**Plasmodium berghei PBANKA_1338300 (60S ribosomal protein L6, putative)**

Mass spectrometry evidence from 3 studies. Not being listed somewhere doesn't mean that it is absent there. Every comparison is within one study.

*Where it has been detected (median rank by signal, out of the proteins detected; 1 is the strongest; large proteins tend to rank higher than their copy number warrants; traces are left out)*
zygotes; rank 160 of 1200 (1 study)
schizonts; rank 220 of 1800 (1 study)

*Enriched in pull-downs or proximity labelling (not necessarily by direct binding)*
anti-RFP pull-downs from Plasmodium berghei ANKA schizonts | mCherry-PP1c pull-down vs wild-type control pull-down | 3.5× (n=5)